**Mycobacterium tuberculosis Rv1829 – Uncharacterized protein Rv1829 [P9WLR5]**

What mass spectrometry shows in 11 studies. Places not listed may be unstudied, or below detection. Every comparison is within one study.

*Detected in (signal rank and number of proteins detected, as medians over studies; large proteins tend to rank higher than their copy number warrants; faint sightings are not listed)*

• cultured cells — #500 of 2100 (10 studies, middle half 380 to 760)

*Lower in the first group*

• Mycobacterium tuberculosis H37Ra cells grown in 7H9 medium with OADC | corramycin (0.125x MIC, 5 d) vs DMSO | 1.8-fold (n=4)
• culture filtrate of Mycobacterium tuberculosis clinical isolate S169 cultures | acid stress pH 4.5 vs pH 6.5 | 2.2-fold (n=3)